Chaetomium thermophilum CTHT_0009080 – Ribosome biogenesis protein NSA2 homolog

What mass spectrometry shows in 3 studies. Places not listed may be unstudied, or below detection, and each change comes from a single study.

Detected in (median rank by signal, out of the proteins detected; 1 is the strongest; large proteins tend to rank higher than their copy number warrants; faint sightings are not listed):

* cultured cells	#2600 of 5000 (1 study)

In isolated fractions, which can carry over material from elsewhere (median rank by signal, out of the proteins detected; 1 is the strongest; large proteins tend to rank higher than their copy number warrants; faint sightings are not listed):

* cultured cells, high-molecular-weight SEC fractions	#660 of 3000 (1 study)

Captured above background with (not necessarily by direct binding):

* SND3-TwinStrep/CCDC47-FLAG pull-down vs wild-type control pull-down, both in the ribosome-pellet fraction, in ribosome-pellet fraction of anti-FLAG pull-downs from Chaetomium thermophilum membranes: quantified only in SND3/CCDC47 pellet (n=4)